**Gallus gallus PPCS, Uncharacterized protein [A0A3Q2UEL1]**

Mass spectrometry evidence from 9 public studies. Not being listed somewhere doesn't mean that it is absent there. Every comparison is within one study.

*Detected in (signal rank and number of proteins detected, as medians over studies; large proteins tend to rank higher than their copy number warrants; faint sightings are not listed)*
- midbrain; no. 270 of 5800 (1 study)
- liver; no. 580 of 3300 (2 studies, 500 to 650)
- DT40 cells; no. 990 of 4100 (1 study)
- chondrogenic micromass culture; no. 1400 of 5900 (1 study)
- brain; no. 1600 of 6300 (1 study)
- skeletal muscle; no. 700 of 1000 (1 study)
- breast muscle; no. 880 of 1300 (1 study)
- embryonic fibroblasts; no. 1300 of 2300 (1 study)
- bursa of Fabricius (Gallus gallus with Reticuloendotheliosis virus); no. 3700 of 5600 (1 study)

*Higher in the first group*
- day 15 vs day 1 of chondrogenic culture [chondrogenic micromass cultures from chicken embryonic limb bud chondroprogenitor cells]: 2.2× (n=3)
- day 6 vs day 1 of chondrogenic culture [chondrogenic micromass cultures from chicken embryonic limb bud chondroprogenitor cells]: 1.5× (n=3)